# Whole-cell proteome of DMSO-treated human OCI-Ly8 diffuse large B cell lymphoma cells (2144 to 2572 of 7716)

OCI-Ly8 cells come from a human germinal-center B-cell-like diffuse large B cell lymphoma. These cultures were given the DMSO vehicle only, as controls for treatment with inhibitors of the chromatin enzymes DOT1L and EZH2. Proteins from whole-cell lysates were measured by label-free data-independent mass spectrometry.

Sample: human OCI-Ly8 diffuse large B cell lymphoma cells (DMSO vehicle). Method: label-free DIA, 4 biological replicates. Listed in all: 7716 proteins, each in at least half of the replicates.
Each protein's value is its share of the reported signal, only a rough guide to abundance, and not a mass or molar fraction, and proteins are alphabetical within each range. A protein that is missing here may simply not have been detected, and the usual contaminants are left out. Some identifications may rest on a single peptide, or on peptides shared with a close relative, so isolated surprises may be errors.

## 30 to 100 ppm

| symbol | protein |
| --- | --- |
| AAR2 | Protein AAR2 homolog |
| AARSD1 | Alanyl-tRNA editing protein Aarsd1 |
| ABCF3 | ATP-binding cassette sub-family F member 3 |
| ACAP2 | Arf-GAP with coiled-coil, ANK repeat and PH domain-containing protein 2 |
| ACOT2 | Acyl-coenzyme A thioesterase 2, mitochondrial |
| ACSF3 | Malonate--CoA ligase ACSF3, mitochondrial |
| ACTC1 | Actin, alpha cardiac muscle 1 |
| ACYP1 | Acylphosphatase-1 |
| ADISSP | Adipose-secreted signaling protein |
| ADNP | Activity-dependent neuroprotector homeobox protein |
| AFTPH | Aftiphilin |
| AGPS | Alkyldihydroxyacetonephosphate synthase, peroxisomal |
| AKAP17A | A-kinase anchor protein 17A |
| ALDH1B1 | Aldehyde dehydrogenase X, mitochondrial |
| ALKBH1 | Nucleic acid dioxygenase ALKBH1 |
| ANAPC1 | Anaphase-promoting complex subunit 1 |
| ANAPC7 | Anaphase-promoting complex subunit 7 |
| ANKMY2 | Ankyrin repeat and MYND domain-containing protein 2 |
| ANXA4 | Annexin A4 |
| AP2A2 | AP-2 complex subunit alpha-2 |
| AP3M2 | AP-3 complex subunit mu-2 |
| AQR | RNA helicase aquarius |
| ARHGEF6 | Rho guanine nucleotide exchange factor 6 |
| ARMC10 | Armadillo repeat-containing protein 10 |
| ARMC6 | Armadillo repeat-containing protein 6 |
| ASCC3 | Activating signal cointegrator 1 complex subunit 3 |
| ATG5 | Autophagy protein 5 |
| ATOX1 | Copper transport protein ATOX1 |
| ATP2C1 | Calcium-transporting ATPase type 2C member 1 |
| ATP6V0A2 | V-type proton ATPase 116 kDa subunit a 2 |
| ATP6V0D1 | V-type proton ATPase subunit d 1 |
| ATP6V1C1 | V-type proton ATPase subunit C 1 |
| ATP6V1E1 | V-type proton ATPase subunit E 1 |
| ATP6V1G1 | V-type proton ATPase subunit G 1 |
| ATPAF1 | ATP synthase mitochondrial F1 complex assembly factor 1 |
| AURKA | Aurora kinase A |
| BCAT2 | Branched-chain-amino-acid aminotransferase, mitochondrial |
| BICD2 | Protein bicaudal D homolog 2 |
| BIRC6 | Dual E2 ubiquitin-conjugating enzyme/E3 ubiquitin-protein ligase BIRC6 |
| BMP7 | Bone morphogenetic protein 7 |
| BMS1 | Ribosome biogenesis protein BMS1 homolog |
| BROX | BRO1 domain-containing protein BROX |
| BTF3L4 | Transcription factor BTF3 homolog 4 |
| BUD13 | BUD13 homolog |
| C1D | Nuclear nucleic acid-binding protein C1D |
| C1GALT1 | Glycoprotein-N-acetylgalactosamine 3-beta-galactosyltransferase 1 |
| CAMK2D | Calcium/calmodulin-dependent protein kinase type II subunit delta |
| CARM1 | Histone-arginine methyltransferase CARM1 |
| CASP8 | Caspase-8 |
| CCDC137 | Coiled-coil domain-containing protein 137 |
| CCDC22 | Coiled-coil domain-containing protein 22 |
| CCDC50 | Coiled-coil domain-containing protein 50 |
| CCDC51 | Mitochondrial potassium channel |
| CCNB2 | G2/mitotic-specific cyclin-B2 |
| CD2AP | CD2-associated protein |
| CD2BP2 | CD2 antigen cytoplasmic tail-binding protein 2 |
| CD59 | CD59 glycoprotein |
| CDC73 | Parafibromin |
| CDKN2AIP | CDKN2A-interacting protein |
| CEP55 | Centrosomal protein of 55 kDa |
| CFAP298 | Cilia- and flagella-associated protein 298 |
| CHEK1 | Serine/threonine-protein kinase Chk1 |
| CHMP2B | Charged multivesicular body protein 2b |
| CHRAC1 | Chromatin accessibility complex protein 1 |
| CHTF18 | Chromosome transmission fidelity protein 18 homolog |
| CIAO2A | Cytosolic iron-sulfur assembly component 2A |
| CIRBP | Cold-inducible RNA-binding protein |
| CISD2 | CDGSH iron-sulfur domain-containing protein 2 |
| CKAP2 | Cytoskeleton-associated protein 2 |
| CLN6 | Ceroid-lipofuscinosis neuronal protein 6 |
| CLP1 | Polyribonucleotide 5'-hydroxyl-kinase Clp1 |
| CLPB | Mitochondrial disaggregase |
| CLPP | ATP-dependent Clp protease proteolytic subunit, mitochondrial |
| CLPTM1 | Putative lipid scramblase CLPTM1 |
| CLTB | Clathrin light chain B |
| CMC1 | COX assembly mitochondrial protein homolog |
| CNPY2 | Protein canopy homolog 2 |
| COCH | Cochlin |
| COG6 | Conserved oligomeric Golgi complex subunit 6 |
| COLGALT1 | Procollagen galactosyltransferase 1 |
| COMT | Catechol O-methyltransferase |
| COPG2 | Coatomer subunit gamma-2 |
| COQ9 | Ubiquinone biosynthesis protein COQ9, mitochondrial |
| COX6B1 | Cytochrome c oxidase subunit 6B1 |
| CPOX | Oxygen-dependent coproporphyrinogen-III oxidase, mitochondrial |
| CSTF2 | Cleavage stimulation factor subunit 2 |
| CSTF3 | Cleavage stimulation factor subunit 3 |
| CTCF | Transcriptional repressor CTCF |
| CTSS | Cathepsin S |
| CUL3 | Cullin-3 |
| CUL5 | Cullin-5 |
| CWC27 | Spliceosome-associated protein CWC27 homolog |
| CYBA | Cytochrome b-245 light chain |
| DAGLB | Diacylglycerol lipase-beta |
| DAXX | Death domain-associated protein 6 |
| DDX50 | ATP-dependent RNA helicase DDX50 |
| DDX52 | Probable ATP-dependent RNA helicase DDX52 |
| DHX16 | Pre-mRNA-splicing factor ATP-dependent RNA helicase DHX16 |
| DLGAP5 | Disks large-associated protein 5 |
| DNAJC3 | DnaJ homolog subfamily C member 3 |
| DNAJC5 | DnaJ homolog subfamily C member 5 |
| DNTTIP2 | Deoxynucleotidyltransferase terminal-interacting protein 2 |
| DOK3 | Docking protein 3 |
| DRAP1 | Dr1-associated corepressor |
| DSTN | Destrin |
| DTX3L | E3 ubiquitin-protein ligase DTX3L |
| DVL2 | Segment polarity protein dishevelled homolog DVL-2 |
| DYNLT1 | Dynein light chain Tctex-type 1 |
| ECPAS | Proteasome adapter and scaffold protein ECM29 |
| EDC3 | Enhancer of mRNA-decapping protein 3 |
| EEA1 | Early endosome antigen 1 |
| EIF1AD | Probable RNA-binding protein EIF1AD |
| EIF2AK2 | Interferon-induced, double-stranded RNA-activated protein kinase |
| EIF2B3 | Translation initiation factor eIF2B subunit gamma |
| ENOPH1 | Enolase-phosphatase E1 |
| ERAP1 | Endoplasmic reticulum aminopeptidase 1 |
| ERGIC1 | Endoplasmic reticulum-Golgi intermediate compartment protein 1 |
| ERLIN1 | Erlin-1 |
| ETNK1 | Ethanolamine kinase 1 |
| EVL | Ena/VASP-like protein |
| EXOSC4 | Exosome complex component RRP41 |
| EXOSC6 | Exosome complex component MTR3 |
| FADD | FAS-associated death domain protein |
| FAM111B | Serine protease FAM111B |
| FAM3C | Protein FAM3C |
| FANCI | Fanconi anemia group I protein |
| FASTKD1 | FAST kinase domain-containing protein 1, mitochondrial |
| FKBP15 | FK506-binding protein 15 |
| FLII | Protein flightless-1 homolog |
| FMC1 | Protein FMC1 homolog |
| FMNL1 | Formin-like protein 1 |
| FMR1 | Fragile X messenger ribonucleoprotein 1 |
| FNBP1 | Formin-binding protein 1 |
| FXN | Frataxin, mitochondrial |
| GADD45GIP1 | Large ribosomal subunit protein mL64 |
| GAPVD1 | GTPase-activating protein and VPS9 domain-containing protein 1 |
| GATAD2B | Transcriptional repressor p66-beta |
| GBF1 | Golgi-specific brefeldin A-resistance guanine nucleotide exchange factor 1 |
| GET3 | ATPase GET3 |
| GGH | Gamma-glutamyl hydrolase |
| GIMAP1 | GTPase IMAP family member 1 |
| GLG1 | Golgi apparatus protein 1 |
| GNB2 | Guanine nucleotide-binding protein G(I)/G(S)/G(T) subunit beta-2 |
| GOLGB1 | Golgin subfamily B member 1 |
| GPATCH11 | G patch domain-containing protein 11 |
| GPD1L | Glycerol-3-phosphate dehydrogenase 1-like protein |
| GPKOW | G-patch domain and KOW motifs-containing protein |
| GPN1 | GPN-loop GTPase 1 |
| GPX7 | Glutathione peroxidase 7 |
| GRIPAP1 | GRIP1-associated protein 1 |
| GTF3C2 | General transcription factor 3C polypeptide 2 |
| HDAC7 | Histone deacetylase 7 |
| HDHD5 | Haloacid dehalogenase-like hydrolase domain-containing 5 |
| HELZ | Probable helicase with zinc finger domain |
| HERC2 | E3 ubiquitin-protein ligase HERC2 |
| HEXA | Beta-hexosaminidase subunit alpha |
| HGS | Hepatocyte growth factor-regulated tyrosine kinase substrate |
| HJURP | Holliday junction recognition protein |
| HLA-E | HLA class I histocompatibility antigen, alpha chain E |
| HMGN2 | Non-histone chromosomal protein HMG-17 |
| HMGN4 | High mobility group nucleosome-binding domain-containing protein 4 |
| HSD17B7 | 3-keto-steroid reductase/17-beta-hydroxysteroid dehydrogenase 7 |
| IARS2 | Isoleucine--tRNA ligase, mitochondrial |
| ICAM2 | Intercellular adhesion molecule 2 |
| IDH3G | Isocitrate dehydrogenase [NAD] subunit gamma, mitochondrial |
| IMPA1 | Inositol monophosphatase 1 |
| INCENP | Inner centromere protein |
| INTS3 | Integrator complex subunit 3 |
| IPO11 | Importin-11 |
| ITSN2 | Intersectin-2 |
| IVD | Isovaleryl-CoA dehydrogenase, mitochondrial |
| JCHAIN | Immunoglobulin J chain |
| KAT7 | Histone acetyltransferase KAT7 |
| KCNAB2 | Voltage-gated potassium channel subunit beta-2 |
| KDM1A | Lysine-specific histone demethylase 1A |
| KDM3B | Lysine-specific demethylase 3B |
| KIF4A | Chromosome-associated kinesin KIF4A |
| KRR1 | KRR1 small subunit processome component homolog |
| KTI12 | Protein KTI12 homolog |
| KYAT3 | Kynurenine--oxoglutarate transaminase 3 |
| LARP4 | La-related protein 4 |
| LARP4B | La-related protein 4B |
| LAS1L | Ribosomal biogenesis protein LAS1L |
| LIMD2 | LIM domain-containing protein 2 |
| LSM12 | Protein LSM12 |
| LYPLA2 | Acyl-protein thioesterase 2 |
| LYPLAL1 | Lysophospholipase-like protein 1 |
| MACF1 | Microtubule-actin cross-linking factor 1, isoforms 1/2/3/4/5 |
| MAD1L1 | Mitotic spindle assembly checkpoint protein MAD1 |
| MAP2K3 | Dual specificity mitogen-activated protein kinase kinase 3 |
| MAP4K1 | Mitogen-activated protein kinase kinase kinase kinase 1 |
| MAP4K4 | Mitogen-activated protein kinase kinase kinase kinase 4 |
| MAU2 | MAU2 chromatid cohesion factor homolog |
| MEF2D | Myocyte-specific enhancer factor 2D |
| MEPCE | 7SK snRNA methylphosphate capping enzyme |
| MESD | LRP chaperone MESD |
| MFAP1 | Microfibrillar-associated protein 1 |
| MFF | Mitochondrial fission factor |
| MME | Neprilysin |
| MMS19 | MMS19 nucleotide excision repair protein homolog |
| MOB2 | MOB kinase activator 2 |
| MPC2 | Mitochondrial pyruvate carrier 2 |
| MPZL1 | Myelin protein zero-like protein 1 |
| MRPL16 | Large ribosomal subunit protein uL16m |
| MRPL18 | Large ribosomal subunit protein uL18m |
| MRPL21 | Large ribosomal subunit protein bL21m |
| MRPL4 | Large ribosomal subunit protein uL4m |
| MRPL45 | Large ribosomal subunit protein mL45 |
| MRPL57 | Large ribosomal subunit protein mL63 |
| MRPL58 | Large ribosomal subunit protein mL62 |
| MRPS2 | Small ribosomal subunit protein uS2m |
| MRPS23 | Small ribosomal subunit protein mS23 |
| MSH3 | DNA mismatch repair protein Msh3 |
| MTOR | Serine/threonine-protein kinase mTOR |
| MTX1 | Metaxin-1 |
| MVP | Major vault protein |
| MYD88 | Myeloid differentiation primary response protein MyD88 |
| NADSYN1 | Glutamine-dependent NAD(+) synthetase |
| NARS2 | Asparaginyl-tRNA synthetase |
| NBN | Nibrin |
| NDRG3 | Protein NDRG3 |
| NDUFA9 | NADH dehydrogenase [ubiquinone] 1 alpha subcomplex subunit 9, mitochondrial |
| NDUFB3 | NADH dehydrogenase [ubiquinone] 1 beta subcomplex subunit 3 |
| NDUFB4 | NADH dehydrogenase [ubiquinone] 1 beta subcomplex subunit 4 |
| NDUFS2 | NADH dehydrogenase [ubiquinone] iron-sulfur protein 2, mitochondrial |
| NDUFS5 | NADH dehydrogenase [ubiquinone] iron-sulfur protein 5 |
| NEDD1 | Protein NEDD1 |
| NELFB | Negative elongation factor B |
| NEMF | Ribosome quality control complex subunit NEMF |
| NFYC | Nuclear transcription factor Y subunit gamma |
| NIFK | MKI67 FHA domain-interacting nucleolar phosphoprotein |
| NIPSNAP1 | Protein NipSnap homolog 1 |
| NLRP2 | NACHT, LRR and PYD domains-containing protein 2 |
| NMD3 | 60S ribosomal export protein NMD3 |
| NOM1 | Nucleolar MIF4G domain-containing protein 1 |
| NOPCHAP1 | NOP protein chaperone 1 |
| NQO1 | NAD(P)H dehydrogenase [quinone] 1 |
| NRDC | Nardilysin |
| NTMT1 | N-terminal Xaa-Pro-Lys N-methyltransferase 1 |
| NUB1 | NEDD8 ultimate buster 1 |
| NUCB1 | Nucleobindin-1 |
| NUDCD3 | NudC domain-containing protein 3 |
| NUDT3 | Diphosphoinositol polyphosphate phosphohydrolase 1 |
| NUP160 | Nuclear pore complex protein Nup160 |
| NUP35 | Nucleoporin NUP35 |
| OARD1 | ADP-ribose glycohydrolase OARD1 |
| OAS2 | 2'-5'-oligoadenylate synthase 2 |
| OSBPL10 | Oxysterol-binding protein-related protein 10 |
| OSGEP | tRNA N6-adenosine threonylcarbamoyltransferase |
| OTULIN | Ubiquitin thioesterase otulin |
| PAF1 | RNA polymerase II-associated factor 1 homolog |
| PAPSS1 | Bifunctional 3'-phosphoadenosine 5'-phosphosulfate synthase 1 |
| PARN | Poly(A)-specific ribonuclease PARN |
| PAWR | PRKC apoptosis WT1 regulator protein |
| PCK2 | Phosphoenolpyruvate carboxykinase [GTP], mitochondrial |
| PCLAF | PCNA-associated factor |
| PDCD6 | Programmed cell death protein 6 |
| PDK3 | [Pyruvate dehydrogenase (acetyl-transferring)] kinase isozyme 3, mitochondrial |
| PDXP | Chronophin |
| PEF1 | Peflin |
| PEX16 | Peroxisomal membrane protein PEX16 |
| PFN3 | Profilin-3 |
| PGRMC1 | Membrane-associated progesterone receptor component 1 |
| PHF14 | PHD finger protein 14 |
| PIK3C3 | Phosphatidylinositol 3-kinase catalytic subunit type 3 |
| PLP2 | Proteolipid protein 2 |
| PM20D2 | Xaa-Arg dipeptidase |
| PNPO | Pyridoxine-5'-phosphate oxidase |
| POLDIP2 | Polymerase delta-interacting protein 2 |
| POLR2K | DNA-directed RNA polymerases I, II, and III subunit RPABC4 |
| PPIL3 | Peptidyl-prolyl cis-trans isomerase-like 3 |
| PPM1A | Protein phosphatase 1A |
| PPM1F | Protein phosphatase 1F |
| PPP1R10 | Serine/threonine-protein phosphatase 1 regulatory subunit 10 |
| PPP1R12A | Protein phosphatase 1 regulatory subunit 12A |
| PPP1R7 | Protein phosphatase 1 regulatory subunit 7 |
| PPP2R1B | Serine/threonine-protein phosphatase 2A 65 kDa regulatory subunit A beta isoform |
| PPP2R2A | Serine/threonine-protein phosphatase 2A 55 kDa regulatory subunit B alpha isoform |
| PPP2R5D | Serine/threonine-protein phosphatase 2A 56 kDa regulatory subunit delta isoform |
| PPP6R1 | Serine/threonine-protein phosphatase 6 regulatory subunit 1 |
| PPT1 | Palmitoyl-protein thioesterase 1 |
| PRCC | Proline-rich protein PRCC |
| PRKCD | Protein kinase C delta type |
| PRPF38A | Pre-mRNA-splicing factor 38A |
| PRPF38B | Pre-mRNA-splicing factor 38B |
| PSD4 | PH and SEC7 domain-containing protein 4 |
| PSME3IP1 | PSME3-interacting protein |
| PTGES2 | Prostaglandin E synthase 2 |
| PTP4A2 | Protein tyrosine phosphatase type IVA 2 |
| PTPN23 | Tyrosine-protein phosphatase non-receptor type 23 |
| PURA | Transcriptional activator protein Pur-alpha |
| PUS1 | Pseudouridylate synthase 1 homolog |
| PWP2 | Periodic tryptophan protein 2 homolog |
| RAB5A | Ras-related protein Rab-5A |
| RAB8B | Ras-related protein Rab-8B |
| RABEP2 | Rab GTPase-binding effector protein 2 |
| RALB | Ras-related protein Ral-B |
| RASAL3 | RAS protein activator like-3 |
| RASGRP2 | RAS guanyl-releasing protein 2 |
| RBIS | Ribosomal biogenesis factor |
| RBM12B | RNA-binding protein 12B |
| RBM34 | RNA-binding protein 34 |
| RBM38 | RNA-binding protein 38 |
| RDH13 | Retinol dehydrogenase 13 |
| RDX | Radixin |
| REPIN1 | DNA-binding protein REPIN1 |
| REXO4 | RNA exonuclease 4 |
| RFC5 | Replication factor C subunit 5 |
| RHOF | Rho-related GTP-binding protein RhoF |
| RIOX2 | Ribosomal oxygenase 2 |
| RMC1 | Regulator of MON1-CCZ1 complex |
| RNASET2 | Ribonuclease T2 |
| RNF114 | E3 ubiquitin-protein ligase RNF114 |
| RNF123 | E3 ubiquitin-protein ligase RNF123 |
| ROCK2 | Rho-associated protein kinase 2 |
| ROMO1 | Reactive oxygen species modulator 1 |
| RPE | Ribulose-phosphate 3-epimerase |
| RPS27L | Ribosomal protein eS27-like |
| RPS6KA3 | Ribosomal protein S6 kinase alpha-3 |
| RRAS2 | Ras-related protein R-Ras2 |
| RSF1 | Remodeling and spacing factor 1 |
| RTF2 | Replication termination factor 2 |
| SAMHD1 | Deoxynucleoside triphosphate triphosphohydrolase SAMHD1 |
| SART1 | U4/U6.U5 tri-snRNP-associated protein 1 |
| SCO2 | Protein SCO2 homolog, mitochondrial |
| SCRIB | Protein scribble homolog |
| SEC11A | Signal peptidase complex catalytic subunit SEC11A |
| SEC11C | Signal peptidase complex catalytic subunit SEC11C |
| SEC24C | Protein transport protein Sec24C |
| SERINC5 | Serine incorporator 5 |
| SETD2 | Histone-lysine N-methyltransferase SETD2 |
| SETD7 | Histone-lysine N-methyltransferase SETD7 |
| SHMT1 | Serine hydroxymethyltransferase, cytosolic |
| SIGMAR1 | Sigma non-opioid intracellular receptor 1 |
| SIN3A | Paired amphipathic helix protein Sin3a |
| SLC19A1 | Reduced folate transporter |
| SLC35A1 | CMP-sialic acid transporter |
| SLC38A5 | Sodium-coupled neutral amino acid transporter 5 |
| SLU7 | Pre-mRNA-splicing factor SLU7 |
| SMN1 | Survival motor neuron protein |
| SMPD4 | Sphingomyelin phosphodiesterase 4 |
| SMYD5 | Protein-lysine N-trimethyltransferase SMYD5 |
| SNF8 | Vacuolar-sorting protein SNF8 |
| SPTBN2 | Spectrin beta chain, non-erythrocytic 2 |
| STAG2 | Cohesin subunit SA-2 |
| STAMBP | STAM-binding protein |
| STAP1 | Signal-transducing adaptor protein 1 |
| STK39 | STE20/SPS1-related proline-alanine-rich protein kinase |
| STT3B | Dolichyl-diphosphooligosaccharide--protein glycosyltransferase subunit STT3B |
| STX4 | Syntaxin-4 |
| SURF6 | Surfeit locus protein 6 |
| SYAP1 | Synapse-associated protein 1 |
| SYMPK | Symplekin |
| SYNRG | Synergin gamma |
| TACC3 | Transforming acidic coiled-coil-containing protein 3 |
| TARS2 | Threonine--tRNA ligase, mitochondrial |
| TBCE | Tubulin-specific chaperone E |
| TDRD7 | Tudor domain-containing protein 7 |
| TERF2 | Telomeric repeat-binding factor 2 |
| TERF2IP | Telomeric repeat-binding factor 2-interacting protein 1 |
| TESC | Calcineurin B homologous protein 3 |
| TFIP11 | Tuftelin-interacting protein 11 |
| TGFBRAP1 | Transforming growth factor-beta receptor-associated protein 1 |
| THEM6 | Protein THEM6 |
| TJP2 | Tight junction protein 2 |
| TK1 | Thymidine kinase, cytosolic |
| TKFC | Triokinase/FMN cyclase |
| TM9SF4 | Transmembrane 9 superfamily member 4 |
| TMA16 | Translation machinery-associated protein 16 |
| TMEM161A | Transmembrane protein 161A |
| TMEM165 | Putative divalent cation/proton antiporter TMEM165 |
| TMEM268 | Transmembrane protein 268 |
| TMOD3 | Tropomodulin-3 |
| TMX3 | Protein disulfide-isomerase TMX3 |
| TOR1AIP2 | Torsin-1A-interacting protein 2 |
| TP53RK | EKC/KEOPS complex subunit TP53RK |
| TPP1 | Tripeptidyl-peptidase 1 |
| TPX2 | Targeting protein for Xklp2 |
| TRAPPC2L | Trafficking protein particle complex subunit 2-like protein |
| TRIM72 | Tripartite motif-containing protein 72 |
| TRIP6 | Thyroid receptor-interacting protein 6 |
| TRMT1 | tRNA (guanine(26)-N(2))-dimethyltransferase |
| TRRAP | Transformation/transcription domain-associated protein |
| TSFM | Elongation factor Ts, mitochondrial |
| TTC9C | Tetratricopeptide repeat protein 9C |
| TTI1 | TELO2-interacting protein 1 homolog |
| UBA5 | Ubiquitin-like modifier-activating enzyme 5 |
| UBAP2 | Ubiquitin-associated protein 2 |
| UBE2G2 | Ubiquitin-conjugating enzyme E2 G2 |
| UBE2J1 | Ubiquitin-conjugating enzyme E2 J1 |
| UBE2O | (E3-independent) E2 ubiquitin-conjugating enzyme |
| UBLCP1 | Ubiquitin-like domain-containing CTD phosphatase 1 |
| UBQLN2 | Ubiquilin-2 |
| UBQLN4 | Ubiquilin-4 |
| UBR5 | E3 ubiquitin-protein ligase UBR5 |
| UCK2 | Uridine-cytidine kinase 2 |
| UEVLD | Ubiquitin-conjugating enzyme E2 variant 3 |
| UGGT1 | UDP-glucose:glycoprotein glucosyltransferase 1 |
| USP22 | Ubiquitin carboxyl-terminal hydrolase 22 |
| USP47 | Ubiquitin carboxyl-terminal hydrolase 47 |
| UTP14A | U3 small nucleolar RNA-associated protein 14 homolog A |
| UTP15 | U3 small nucleolar RNA-associated protein 15 homolog |
| UTP4 | U3 small nucleolar RNA-associated protein 4 homolog |
| VAMP2 | Vesicle-associated membrane protein 2 |
| VAMP7 | Vesicle-associated membrane protein 7 |
| VARS2 | Valine--tRNA ligase, mitochondrial |
| VAV2 | Guanine nucleotide exchange factor VAV2 |
| VEZT | Vezatin |
| VPS13C | Intermembrane lipid transfer protein VPS13C |
| VPS18 | Vacuolar protein sorting-associated protein 18 homolog |
| VPS53 | Vacuolar protein sorting-associated protein 53 homolog |
| VTA1 | Vacuolar protein sorting-associated protein VTA1 homolog |
| WBP2 | WW domain-binding protein 2 |
| WDR3 | WD repeat-containing protein 3 |
| WDR33 | pre-mRNA 3' end processing protein WDR33 |
| WDR4 | tRNA (guanine-N(7)-)-methyltransferase non-catalytic subunit WDR4 |
| WDR77 | Methylosome protein WDR77 |
| XPOT | Exportin-T |
| XRCC1 | DNA repair protein XRCC1 |
| XRCC4 | DNA repair protein XRCC4 |
| YARS2 | Tyrosine--tRNA ligase, mitochondrial |
| YME1L1 | ATP-dependent zinc metalloprotease YME1L1 |
| ZC3H4 | Zinc finger CCCH domain-containing protein 4 |
| ZC3HAV1L | Zinc finger CCCH-type antiviral protein 1-like |
| ZDHHC20 | Palmitoyltransferase ZDHHC20 |
| ZFYVE16 | Zinc finger FYVE domain-containing protein 16 |
| ZNF22 | Zinc finger protein 22 |
| ZNF622 | Cytoplasmic 60S subunit biogenesis factor ZNF622 |
| ZNF8 | Zinc finger protein 8 |